Os03g0219200 protein (Os03g0219200), Oryza sativa [Q0DTX5]

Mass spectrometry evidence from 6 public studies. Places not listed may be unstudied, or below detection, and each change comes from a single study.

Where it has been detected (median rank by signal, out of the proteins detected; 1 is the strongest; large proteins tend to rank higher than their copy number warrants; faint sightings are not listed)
- shoot (Oryza sativa with Rhizoctonia solani) | #1900 of 4300 (1 study)
- shoot | #2000 of 4300 (1 study)
- leaf | #3000 of 7700 (4 studies, 480 to 5300)
- seedling | #2200 of 4200 (1 study)